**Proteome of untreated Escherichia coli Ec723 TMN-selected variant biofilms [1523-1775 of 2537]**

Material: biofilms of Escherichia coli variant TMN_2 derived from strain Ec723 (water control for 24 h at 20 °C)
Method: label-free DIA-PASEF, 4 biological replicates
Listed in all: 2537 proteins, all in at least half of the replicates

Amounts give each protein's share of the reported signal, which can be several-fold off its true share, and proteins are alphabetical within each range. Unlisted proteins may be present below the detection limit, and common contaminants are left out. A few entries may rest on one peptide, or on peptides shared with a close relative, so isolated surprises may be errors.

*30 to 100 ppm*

aaeR
aas
aat
abgA
aceK
acpT
aidB
ais
alkA
allA
allE
allR
ampD
argB
arnC
avtA
bcsA
bcsZ
bdcA
birA
bisC
cadC
cdsA
cheY
clsA
clsB
cmoB
comR
cpdA
cusC
dacB
dcd
dgcJ
dgt
dusA
ebgR
edd
emtA
envC
envZ
epmB
eptA
eutC
eutL
evgA
fadJ
fdhE
feoB
fetA
flgM
fliL
fliS
folK
fpr
fsaA
ftsI
ftsK
galS
gcvA
glrR
gnsA
greB
hcxA
hdeD
hemD
hemF
hemN
hexR
hha
holA
hybA
hybD
hycA
ilvY
ispE
kdgK
kup
ldcC
letB
lnt
lpxT
lsrB
malI
mdaB
mdoB
mdoH
menI
metF
miaA
mlaB
mlc
mltC
mnaT
moaC
mobA
mocA
modC
modF
mpaA
mprA
mrdA
mrdB
mscK
msrP
mug
murJ
murQ
mutL
mutM
mutY
nadB
nagA
nanR
narW
nhaR
nlpE
nnr
nudK
nuoM
nuoN
ogt
oppB
otsB
paaX
pabB
pcm
pdeB
pdeG
pdhR
phnO
phoB
pncB
pncC
prmC
puuB
qorB
queA
ravA
rbsR
rcsC
rdsA
recD
rep
rluE
rna
rnhB
rnk
rsmI
rssB
rsxG
ruvA
ruvB
sanA
sbcB
selO
selU
speG
srlE
sstT
surE
syd
tag
tamB
tap
tcdA
thiB
thrP
tolA
trg
trpR
truA
tsaB
ttcA
tus
tyrA
ubiC
ubiH
uidR
uppP
uspA
uspC
uvrB
uvrC
uvrD
uxaA
uxuR
waaB
waaY
wecA
wecD
wecF
xylB
yacG
yafD
yaiI
yaiW
ybbA
ybcH
ybdF
ybfE
ybhP
ybiW
ybiX
ybjI
ycbX
ycbZ
ycfL
ycgL
ychJ
ydcF
ydcK
ydeJ
ydhR
ydhX
ydiV
ydjF
yeaO
yecJ
yeeY
yeiQ
yejG
yfjD
ygeW
yggS
yhiI
yiaC
yiaG
yiaY
yicN
yidQ
yigI
yjcE
yjfP
yjhU
yjiN
yjjV
yjjX
ymcF
ynfG
ynjB
ynjH
yoaB
yoeB
yohF
ypeA
yqeF
yqgE
yqjH
yqjI
yrbL
zntB
znuC
zur